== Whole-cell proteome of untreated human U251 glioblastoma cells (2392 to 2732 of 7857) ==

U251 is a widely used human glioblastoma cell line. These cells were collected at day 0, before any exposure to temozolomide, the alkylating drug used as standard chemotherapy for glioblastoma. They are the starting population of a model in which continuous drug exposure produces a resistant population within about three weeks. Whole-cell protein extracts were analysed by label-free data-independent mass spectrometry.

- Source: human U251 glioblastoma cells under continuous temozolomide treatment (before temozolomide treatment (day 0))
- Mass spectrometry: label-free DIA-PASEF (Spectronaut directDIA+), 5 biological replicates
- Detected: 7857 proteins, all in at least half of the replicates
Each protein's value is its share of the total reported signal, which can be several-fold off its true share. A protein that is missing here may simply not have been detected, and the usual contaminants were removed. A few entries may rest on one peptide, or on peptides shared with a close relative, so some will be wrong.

ATG3 (Ubiquitin-like-conjugating enzyme ATG3): 55 ppm; ZNF622 (Cytoplasmic 60S subunit biogenesis factor ZNF622): 55 ppm; GPAA1 (GPI-anchor transamidase component GPAA1): 55 ppm; DDX56 (Probable ATP-dependent RNA helicase DDX56): 55 ppm; DCTD (Deoxycytidylate deaminase): 55 ppm; NUDT21 (Cleavage and polyadenylation specificity factor subunit 5): 55 ppm; TFAP4 (Transcription factor AP-4): 55 ppm; COPS7A (COP9 signalosome complex subunit 7a): 55 ppm; ELP1 (Elongator complex protein 1): 55 ppm; BRD4 (Bromodomain-containing protein 4): 55 ppm; MRPS25 (Small ribosomal subunit protein mS25): 55 ppm; GVINP1 (Interferon-induced very large GTPase 1): 55 ppm; EXOC4 (Exocyst complex component 4): 55 ppm; ARPP19 (cAMP-regulated phosphoprotein 19): 55 ppm; CHST3 (Carbohydrate sulfotransferase 3): 55 ppm; CDC16 (Cell division cycle protein 16 homolog): 55 ppm; THOC5 (THO complex subunit 5): 55 ppm; CMC2 (COX assembly mitochondrial protein 2 homolog): 55 ppm; DPYSL4 (Dihydropyrimidinase-related protein 4): 55 ppm; UTP4 (U3 small nucleolar RNA-associated protein 4 homolog): 55 ppm; DIP2C (Disco-interacting protein 2 homolog C): 54 ppm; SEPTIN8 (Septin-8): 54 ppm; PCTP (Phosphatidylcholine transfer protein): 54 ppm; SEPTIN11 (Septin-11): 54 ppm; CDIPT (CDP-diacylglycerol--inositol 3-phosphatidyltransferase): 54 ppm.
SUMF2 (Inactive C-alpha-formylglycine-generating enzyme 2): 54 ppm; ISCU (Iron-sulfur cluster assembly enzyme ISCU): 54 ppm; LEMD3 (Inner nuclear membrane protein Man1): 54 ppm; FERMT1 (Fermitin family homolog 1): 54 ppm; PDS5B (Sister chromatid cohesion protein PDS5 homolog B): 54 ppm; BIRC6 (Dual E2 ubiquitin-conjugating enzyme/E3 ubiquitin-protein ligase BIRC6): 54 ppm; MMP14 (Matrix metalloproteinase-14): 54 ppm; EXOC7 (Exocyst complex component 7): 54 ppm; PARVA (Alpha-parvin): 54 ppm; LNPEP (Leucyl-cystinyl aminopeptidase): 54 ppm; SLK (STE20-like serine/threonine-protein kinase): 54 ppm; GIT1 (ARF GTPase-activating protein GIT1): 54 ppm; RIF1 (Telomere-associated protein RIF1): 54 ppm; RPS6KA3 (Ribosomal protein S6 kinase alpha-3): 54 ppm; SOX2 (Transcription factor SOX-2): 54 ppm; SART3 (Spliceosome associated factor 3, U4/U6 recycling protein): 54 ppm; POLDIP3 (Polymerase delta-interacting protein 3): 54 ppm; MPI (Mannose-6-phosphate isomerase): 54 ppm; TAP1 (Antigen peptide transporter 1): 54 ppm; LGALS3 (Galectin-3): 54 ppm; HELZ2 (3'-5' exoribonuclease HELZ2): 54 ppm; NOB1 (RNA-binding protein NOB1): 54 ppm; EXOSC2 (Exosome complex component RRP4): 54 ppm; PCK2 (Phosphoenolpyruvate carboxykinase [GTP], mitochondrial): 54 ppm; POLR1E (DNA-directed RNA polymerase I subunit RPA49): 54 ppm.
TBCE (Tubulin-specific chaperone E): 54 ppm; TOMM22 (Mitochondrial import receptor subunit TOM22 homolog): 53 ppm; TBK1 (Serine/threonine-protein kinase TBK1): 53 ppm; TBL1XR1 (F-box-like/WD repeat-containing protein TBL1XR1): 53 ppm; TIMM22 (Mitochondrial import inner membrane translocase subunit Tim22): 53 ppm; CDK2AP1 (Cyclin-dependent kinase 2-associated protein 1): 53 ppm; RBBP9 (Serine hydrolase RBBP9): 53 ppm; IPO9 (Importin-9): 53 ppm; ZGRF1 (5'-3' DNA helicase ZGRF1): 53 ppm; COX17 (Cytochrome c oxidase copper chaperone): 53 ppm; GABPA (GA-binding protein alpha chain): 53 ppm; PUM3 (Pumilio homolog 3): 53 ppm; RPP30 (Ribonuclease P protein subunit p30): 53 ppm; ADISSP (Adipose-secreted signaling protein): 53 ppm; AHCTF1 (Protein ELYS): 53 ppm; CHMP1B (Charged multivesicular body protein 1b): 53 ppm; NOP16 (Nucleolar protein 16): 53 ppm; YTHDF1 (YTH domain-containing family protein 1): 53 ppm; GNG5 (Guanine nucleotide-binding protein G(I)/G(S)/G(O) subunit gamma-5): 53 ppm; SNX9 (Sorting nexin-9): 53 ppm; MAN2B1 (Lysosomal alpha-mannosidase): 53 ppm; TRAPPC5 (Trafficking protein particle complex subunit 5): 53 ppm; NECAP1 (Adaptin ear-binding coat-associated protein 1): 53 ppm; MRPL15 (Large ribosomal subunit protein uL15m): 53 ppm; ADAM9 (Disintegrin and metalloproteinase domain-containing protein 9): 53 ppm.
LARS2 (Leucine--tRNA ligase, mitochondrial): 53 ppm; NCEH1 (Neutral cholesterol ester hydrolase 1): 53 ppm; POLA1 (DNA polymerase alpha catalytic subunit): 53 ppm; RAD18 (E3 ubiquitin-protein ligase RAD18): 53 ppm; CTDSPL2 (CTD small phosphatase-like protein 2): 53 ppm; COA6 (Cytochrome c oxidase assembly factor 6 homolog): 52 ppm; PDE1C (Dual specificity calcium/calmodulin-dependent 3',5'-cyclic nucleotide phosphodiesterase 1C): 52 ppm; CMAS (N-acylneuraminate cytidylyltransferase): 52 ppm; TMED4 (Transmembrane emp24 domain-containing protein 4): 52 ppm; GUSB (Beta-glucuronidase): 52 ppm; FASTKD2 (FAST kinase domain-containing protein 2, mitochondrial): 52 ppm; CDK5RAP3 (CDK5 regulatory subunit-associated protein 3): 52 ppm; FECH (Ferrochelatase, mitochondrial): 52 ppm; MEPCE (7SK snRNA methylphosphate capping enzyme): 52 ppm; SLC7A5 (Large neutral amino acids transporter small subunit 1): 52 ppm; PNPO (Pyridoxine-5'-phosphate oxidase): 52 ppm; STRN (Striatin): 52 ppm; NUP160 (Nuclear pore complex protein Nup160): 52 ppm; OCRL (Inositol polyphosphate 5-phosphatase OCRL): 52 ppm; PFKFB3 (6-phosphofructo-2-kinase/fructose-2,6-bisphosphatase 3): 52 ppm; NUP43 (Nucleoporin Nup43): 52 ppm; CCDC86 (Coiled-coil domain-containing protein 86): 52 ppm; MSH3 (DNA mismatch repair protein Msh3): 52 ppm; SLC25A24 (Mitochondrial adenyl nucleotide antiporter SLC25A24): 52 ppm; RHOT2 (Mitochondrial Rho GTPase 2): 52 ppm.
UPF2 (Regulator of nonsense transcripts 2): 52 ppm; THUMPD3 (tRNA (guanine(6)-N(2))-methyltransferase THUMP3): 52 ppm; COX7A2L (Cytochrome c oxidase subunit 7A2-like, mitochondrial): 52 ppm; KIFC1 (Kinesin-like protein KIFC1): 52 ppm; CDC23 (Cell division cycle protein 23 homolog): 52 ppm; UBAP2 (Ubiquitin-associated protein 2): 52 ppm; ENOPH1 (Enolase-phosphatase E1): 52 ppm; ANKMY2 (Ankyrin repeat and MYND domain-containing protein 2): 52 ppm; MZT2B (Mitotic-spindle organizing protein 2B): 52 ppm; GTPBP1 (GTP-binding protein 1): 52 ppm; AURKB (Aurora kinase B): 52 ppm; LIMS1 (LIM and senescent cell antigen-like-containing domain protein 1): 52 ppm; FAM114A2 (Protein FAM114A2): 52 ppm; LAMTOR5 (Ragulator complex protein LAMTOR5): 52 ppm; TATDN1 (Deoxyribonuclease TATDN1): 52 ppm; ZC3H13 (Zinc finger CCCH domain-containing protein 13): 52 ppm; ATP6V1G1 (V-type proton ATPase subunit G 1): 52 ppm; EMC6 (ER membrane protein complex subunit 6): 52 ppm; SNX18 (Sorting nexin-18): 52 ppm; NDC80 (Kinetochore protein NDC80 homolog): 51 ppm; PEG10 (Retrotransposon-derived protein PEG10): 51 ppm; STX5 (Syntaxin-5): 51 ppm; CDC73 (Parafibromin): 51 ppm; KYAT3 (Kynurenine--oxoglutarate transaminase 3): 51 ppm; HDGFL3 (Hepatoma-derived growth factor-related protein 3): 51 ppm.
HSDL2 (Hydroxysteroid dehydrogenase-like protein 2): 51 ppm; STAU2 (Double-stranded RNA-binding protein Staufen homolog 2): 51 ppm; NIBAN1 (Protein Niban 1): 51 ppm; PPP6R3 (Serine/threonine-protein phosphatase 6 regulatory subunit 3): 51 ppm; CDKN2AIP (CDKN2A-interacting protein): 51 ppm; PTPN23 (Tyrosine-protein phosphatase non-receptor type 23): 51 ppm; ALCAM (CD166 antigen): 51 ppm; PHLDA1 (Pleckstrin homology-like domain family A member 1): 51 ppm; GLDC (Glycine dehydrogenase (decarboxylating), mitochondrial): 51 ppm; ARHGEF6 (Rho guanine nucleotide exchange factor 6): 51 ppm; SF3B6 (Splicing factor 3B subunit 6): 51 ppm; ERG28 (Ergosterol biosynthetic protein 28 homolog): 51 ppm; ARF6 (ADP-ribosylation factor 6): 51 ppm; MVK (Mevalonate kinase): 51 ppm; PRC1 (Protein regulator of cytokinesis 1): 51 ppm; BRI3BP (BRI3-binding protein): 50 ppm; CUL4B (Cullin-4B): 50 ppm; NUDT16 (U8 snoRNA-decapping enzyme): 50 ppm; ABHD12 (Lysophosphatidylserine lipase ABHD12): 50 ppm; CCDC137 (Coiled-coil domain-containing protein 137): 50 ppm; SPOUT1 (28S rRNA (uridine-N(3))-methyltransferase): 50 ppm; OSGEP (tRNA N6-adenosine threonylcarbamoyltransferase): 50 ppm; MDP1 (Magnesium-dependent phosphatase 1): 50 ppm; LAMA5 (Laminin subunit alpha-5): 50 ppm; NDUFB8 (NADH dehydrogenase [ubiquinone] 1 beta subcomplex subunit 8, mitochondrial): 50 ppm.
OXA1L (Mitochondrial inner membrane protein OXA1L): 50 ppm; FADS2 (Acyl-CoA 6-desaturase): 50 ppm; SPTLC1 (Serine palmitoyltransferase 1): 50 ppm; SPECC1L (Cytospin-A): 50 ppm; PDK3 ([Pyruvate dehydrogenase (acetyl-transferring)] kinase isozyme 3, mitochondrial): 50 ppm; TSSC4 (U5 small nuclear ribonucleoprotein TSSC4): 50 ppm; UTP20 (Small subunit processome component 20 homolog): 50 ppm; GFM2 (Ribosome-releasing factor 2, mitochondrial): 50 ppm; GTF3C5 (General transcription factor 3C polypeptide 5): 50 ppm; LPCAT1 (Lysophosphatidylcholine acyltransferase 1): 50 ppm; COMMD6 (COMM domain-containing protein 6): 50 ppm; ADRM1 (Proteasomal ubiquitin receptor ADRM1): 50 ppm; SIN3A (Paired amphipathic helix protein Sin3a): 50 ppm; SURF4 (Surfeit locus protein 4): 50 ppm; BUD23 (18S rRNA (guanine-N(7))-methyltransferase): 50 ppm; NHLRC2 (NHL repeat-containing protein 2): 50 ppm; PPIE (Peptidyl-prolyl cis-trans isomerase E): 50 ppm; DNAJC13 (DnaJ homolog subfamily C member 13): 50 ppm; COX15 (Heme A synthase COX15): 50 ppm; NUP37 (Nucleoporin Nup37): 50 ppm; AFG2A (ATPase family gene 2 protein homolog A): 50 ppm; ERC1 (ELKS/Rab6-interacting/CAST family member 1): 50 ppm; BET1 (BET1 homolog): 50 ppm; NCSTN (Nicastrin): 49 ppm; DMAP1 (DNA methyltransferase 1-associated protein 1): 49 ppm.
TMEM11 (Transmembrane protein 11, mitochondrial): 49 ppm; EEA1 (Early endosome antigen 1): 49 ppm; UGGT2 (UDP-glucose:glycoprotein glucosyltransferase 2): 49 ppm; METTL16 (RNA N(6)-adenosine-methyltransferase METTL16): 49 ppm; ADAM17 (Disintegrin and metalloproteinase domain-containing protein 17): 49 ppm; DNAJC3 (DnaJ homolog subfamily C member 3): 49 ppm; VCPIP1 (Deubiquitinating protein VCPIP1): 49 ppm; MTMR6 (Phosphatidylinositol-3,5-bisphosphate 3-phosphatase MTMR6): 49 ppm; EIPR1 (EARP and GARP complex-interacting protein 1): 49 ppm; EMC8 (ER membrane protein complex subunit 8): 49 ppm; MAP2 (Microtubule-associated protein 2): 49 ppm; PI4KA (Phosphatidylinositol 4-kinase alpha): 49 ppm; TIMM13 (Mitochondrial import inner membrane translocase subunit Tim13): 49 ppm; RAB3GAP1 (Rab3 GTPase-activating protein catalytic subunit): 49 ppm; TP53RK (EKC/KEOPS complex subunit TP53RK): 49 ppm; LLPH (Protein LLP homolog): 49 ppm; CDC123 (Translation initiation factor eIF2 assembly protein): 49 ppm; AFDN (Afadin): 49 ppm; ELP2 (Elongator complex protein 2): 49 ppm; ANXA11 (Annexin A11): 49 ppm; NIPBL (Nipped-B-like protein): 49 ppm; GNE (Bifunctional UDP-N-acetylglucosamine 2-epimerase/N-acetylmannosamine kinase): 49 ppm; PCLAF (PCNA-associated factor): 49 ppm; WDR6 (tRNA (34-2'-O)-methyltransferase regulator WDR6): 49 ppm; GAA (Lysosomal alpha-glucosidase): 49 ppm.
UBE3C (Ubiquitin-protein ligase E3C): 49 ppm; XRN1 (5'-3' exoribonuclease 1): 49 ppm; CLASP2 (CLIP-associating protein 2): 49 ppm; TFB2M (Dimethyladenosine transferase 2, mitochondrial): 48 ppm; KDM5A (Lysine-specific demethylase 5A): 48 ppm; FXN (Frataxin, mitochondrial): 48 ppm; ARMCX3 (Armadillo repeat-containing X-linked protein 3): 48 ppm; NDUFB6 (NADH dehydrogenase [ubiquinone] 1 beta subcomplex subunit 6): 48 ppm; DARS2 (Aspartate--tRNA ligase, mitochondrial): 48 ppm; DPF2 (Zinc finger protein ubi-d4): 48 ppm; LCLAT1 (Lysocardiolipin acyltransferase 1): 48 ppm; IFIT5 (Interferon-induced protein with tetratricopeptide repeats 5): 48 ppm; MRPL49 (Large ribosomal subunit protein mL49): 48 ppm; RANBP2 (E3 SUMO-protein ligase RanBP2): 48 ppm; M6PR (Cation-dependent mannose-6-phosphate receptor): 48 ppm; RCN2 (Reticulocalbin-2): 48 ppm; FN3KRP (Ketosamine-3-kinase): 48 ppm; TEX10 (Testis-expressed protein 10): 48 ppm; MRPS5 (Small ribosomal subunit protein uS5m): 48 ppm; SHC1 (SHC-transforming protein 1): 48 ppm; PSME4 (Proteasome activator complex subunit 4): 48 ppm; ABCC4 (ATP-binding cassette sub-family C member 4): 48 ppm; ARMC1 (Armadillo repeat-containing protein 1): 48 ppm; EXOC1 (Exocyst complex component 1): 48 ppm; MAP2K3 (Dual specificity mitogen-activated protein kinase kinase 3): 48 ppm.
PDLIM2 (PDZ and LIM domain protein 2): 48 ppm; UBTD1 (Ubiquitin domain-containing protein 1): 48 ppm; ATP6V1H (V-type proton ATPase subunit H): 48 ppm; MED11 (Mediator of RNA polymerase II transcription subunit 11): 48 ppm; EDIL3 (EGF-like repeat and discoidin I-like domain-containing protein 3): 48 ppm; TAP2 (Antigen peptide transporter 2): 48 ppm; H1-3 (Histone H1.3): 48 ppm; SOS1 (Son of sevenless homolog 1): 48 ppm; DNAJC2 (DnaJ homolog subfamily C member 2): 48 ppm; LAMB1 (Laminin subunit beta-1): 47 ppm; RNMT (mRNA cap guanine-N(7) methyltransferase): 47 ppm; WNK1 (Serine/threonine-protein kinase WNK1): 47 ppm; MLH1 (DNA mismatch repair protein Mlh1): 47 ppm; HLTF (Helicase-like transcription factor): 47 ppm; TMUB1 (Transmembrane and ubiquitin-like domain-containing protein 1): 47 ppm; KY (Kyphoscoliosis peptidase): 47 ppm, found in 4 of 5; HSF1 (Heat shock factor protein 1): 47 ppm; ZW10 (Centromere/kinetochore protein zw10 homolog): 47 ppm; DNAJC11 (DnaJ homolog subfamily C member 11): 47 ppm; ARHGAP29 (Rho GTPase-activating protein 29): 47 ppm; PQBP1 (Polyglutamine-binding protein 1): 47 ppm; PTN (Pleiotrophin): 47 ppm; ARMC6 (Armadillo repeat-containing protein 6): 47 ppm; SKIC3 (Superkiller complex protein 3): 47 ppm; MPZL1 (Myelin protein zero-like protein 1): 47 ppm.
CMBL (Carboxymethylenebutenolidase homolog): 47 ppm; LSM2 (U6 snRNA-associated Sm-like protein LSm2): 47 ppm; CHMP4B (Charged multivesicular body protein 4b): 47 ppm; C1orf122 (Uncharacterized protein C1orf122): 47 ppm; CYBC1 (Cytochrome b-245 chaperone 1): 47 ppm; EIF2B2 (Translation initiation factor eIF2B subunit beta): 47 ppm; EBP (3-beta-hydroxysteroid-Delta(8),Delta(7)-isomerase): 47 ppm; PNPLA8 (Calcium-independent phospholipase A2-gamma): 47 ppm; DENND4C (DENN domain-containing protein 4C): 47 ppm; ADPRS (ADP-ribosylhydrolase ARH3): 47 ppm; PDCD4 (Programmed cell death protein 4): 47 ppm; SLC49A4 (Solute carrier family 49 member 4): 47 ppm; ADGRE5 (Adhesion G protein-coupled receptor E5): 47 ppm; HDAC3 (Histone deacetylase 3): 47 ppm; ORC5 (Origin recognition complex subunit 5): 47 ppm; NDUFA8 (NADH dehydrogenase [ubiquinone] 1 alpha subcomplex subunit 8): 47 ppm; CHTF18 (Chromosome transmission fidelity protein 18 homolog): 47 ppm; EPS8 (Epidermal growth factor receptor kinase substrate 8): 47 ppm; RIC8A (Chaperone Ric-8A): 47 ppm; HSDL1 (Inactive hydroxysteroid dehydrogenase-like protein 1): 47 ppm; PIGN (GPI ethanolamine phosphate transferase 1): 47 ppm; SMARCD2 (SWI/SNF-related matrix-associated actin-dependent regulator of chromatin subfamily D member 2): 47 ppm; CYFIP2 (Cytoplasmic FMR1-interacting protein 2): 47 ppm; WRN (Bifunctional 3'-5' exonuclease/ATP-dependent helicase WRN): 47 ppm; GPN3 (GPN-loop GTPase 3): 47 ppm.
SAR1B (Small COPII coat GTPase SAR1B): 47 ppm; MCC (Colorectal mutant cancer protein): 46 ppm; METAP1 (Methionine aminopeptidase 1): 46 ppm; MECR (Enoyl-[acyl-carrier-protein] reductase, mitochondrial): 46 ppm; UBR2 (E3 ubiquitin-protein ligase UBR2): 46 ppm; NUDT10 (Diphosphoinositol polyphosphate phosphohydrolase 3-alpha): 46 ppm; CDC42EP1 (Cdc42 effector protein 1): 46 ppm; PSMF1 (Proteasome inhibitor PI31 subunit): 46 ppm; PRKRA (Interferon-inducible double-stranded RNA-dependent protein kinase activator A): 46 ppm; FTL (Ferritin light chain): 46 ppm; GOLGB1 (Golgin subfamily B member 1): 46 ppm; MPRIP (Myosin phosphatase Rho-interacting protein): 46 ppm; USP13 (Ubiquitin carboxyl-terminal hydrolase 13): 46 ppm; DCP1A (mRNA-decapping enzyme 1A): 46 ppm; NUSAP1 (Nucleolar and spindle-associated protein 1): 46 ppm; TPMT (Thiopurine S-methyltransferase): 46 ppm; TTC28 (Tetratricopeptide repeat protein 28): 46 ppm; PIGS (GPI-anchor transamidase component PIGS): 46 ppm; PALS2 (Protein PALS2): 46 ppm; NEU1 (Sialidase-1): 46 ppm; RNF20 (E3 ubiquitin-protein ligase BRE1A): 46 ppm; PPT1 (Palmitoyl-protein thioesterase 1): 46 ppm; DHRS7 (Dehydrogenase/reductase SDR family member 7): 46 ppm; TUBGCP3 (Gamma-tubulin complex component 3): 46 ppm; WLS (Protein wntless homolog): 46 ppm.
NDUFS8 (NADH dehydrogenase [ubiquinone] iron-sulfur protein 8, mitochondrial): 46 ppm; PAF1 (RNA polymerase II-associated factor 1 homolog): 46 ppm; AP1S2 (AP-1 complex subunit sigma-2): 46 ppm; AP3M2 (AP-3 complex subunit mu-2): 46 ppm; SNX6 (Sorting nexin-6): 46 ppm; ATP6AP2 (Renin receptor): 46 ppm; GGA1 (ADP-ribosylation factor-binding protein GGA1): 46 ppm; CEBPB (CCAAT/enhancer-binding protein beta): 46 ppm; PARN (Poly(A)-specific ribonuclease PARN): 46 ppm; POLR2G (DNA-directed RNA polymerase II subunit RPB7): 46 ppm; RANBP9 (Ran-binding protein 9): 46 ppm; HOXC10 (Homeobox protein Hox-C10): 46 ppm; EIF4EBP1 (Eukaryotic translation initiation factor 4E-binding protein 1): 46 ppm; OSBPL11 (Oxysterol-binding protein-related protein 11): 46 ppm; TBRG4 (FAST kinase domain-containing protein 4): 46 ppm; SLTM (SAFB-like transcription modulator): 46 ppm; ECT2 (Protein ECT2): 46 ppm; RUSC2 (AP-4 complex accessory subunit RUSC2): 46 ppm; POLR2H (DNA-directed RNA polymerases I, II, and III subunit RPABC3): 45 ppm; TTI2 (TELO2-interacting protein 2): 45 ppm; MRPS34 (Small ribosomal subunit protein mS34): 45 ppm; AGFG1 (Arf-GAP domain and FG repeat-containing protein 1): 45 ppm; VPS25 (Vacuolar protein-sorting-associated protein 25): 45 ppm; SNRPC (U1 small nuclear ribonucleoprotein C): 45 ppm; GSN (Gelsolin): 45 ppm.
TMED2 (Transmembrane emp24 domain-containing protein 2): 45 ppm; ASPSCR1 (Tether containing UBX domain for GLUT4): 45 ppm; THEM6 (Protein THEM6): 45 ppm; RPL7L1 (Ribosomal protein uL30-like): 45 ppm; ITGA5 (Integrin alpha-5): 45 ppm; GLIPR2 (Golgi-associated plant pathogenesis-related protein 1): 45 ppm; SUN1 (SUN domain-containing protein 1): 45 ppm; APP (Amyloid-beta precursor protein): 45 ppm; NRCAM (Neuronal cell adhesion molecule): 45 ppm; GINS3 (DNA replication complex GINS protein PSF3): 45 ppm; KIAA1217 (Sickle tail protein homolog): 45 ppm; NUP50 (Nuclear pore complex protein Nup50): 45 ppm; NUP35 (Nucleoporin NUP35): 45 ppm; ABCB7 (Iron-sulfur clusters transporter ABCB7, mitochondrial): 45 ppm; QRICH1 (Transcriptional regulator QRICH1): 45 ppm; LYN (Tyrosine-protein kinase Lyn): 45 ppm.